## Coatomer subunit epsilon (cope1), Glycine max [Q9MAX8]

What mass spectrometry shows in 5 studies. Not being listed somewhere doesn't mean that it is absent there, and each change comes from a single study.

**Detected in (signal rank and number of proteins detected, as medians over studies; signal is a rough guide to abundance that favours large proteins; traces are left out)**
radicle	#520 of 3100 (1 study)
root	#760 of 5500 (1 study)
leaf	#1100 of 7200 (1 study)
alternative protein food	#890 of 4300 (1 study)
tofu	#860 of 1300 (1 study)